## Sus scrofa Phosphatidylinositol transfer protein membrane associated 1 (PITPNM1)

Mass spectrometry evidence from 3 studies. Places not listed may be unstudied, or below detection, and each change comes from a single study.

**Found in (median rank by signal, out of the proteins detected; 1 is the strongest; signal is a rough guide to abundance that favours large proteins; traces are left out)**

* caudate nucleus — no. 1300 of 5100 (1 study)
* cerebral cortex — no. 1300 of 4600 (1 study)
* pituitary gland — no. 1900 of 6400 (1 study)
* pancreatic ductal organoids — no. 5700 of 8300 (1 study)